**B3gnt6 (Acetylgalactosaminyl-O-glycosyl-glycoprotein beta-1,3-N-acetylglucosaminyltransferase), Mus musculus**

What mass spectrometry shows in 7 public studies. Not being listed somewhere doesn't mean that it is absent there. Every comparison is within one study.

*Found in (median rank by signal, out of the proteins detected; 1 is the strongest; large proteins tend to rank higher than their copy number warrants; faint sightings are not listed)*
- proximal colon; #1800 of 5900 (1 study)
- large intestine; #3000 of 7300 (1 study)
- colon epithelial cells; #2400 of 3900 (2 studies, 1900 to 2800)
- liver; #3700 of 6400 (2 studies, 3000 to 4500)
- intestinal epithelial cells; #4100 of 7300 (1 study)

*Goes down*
- proximal colon of mice | treated vs untreated | 1.9x (n=8)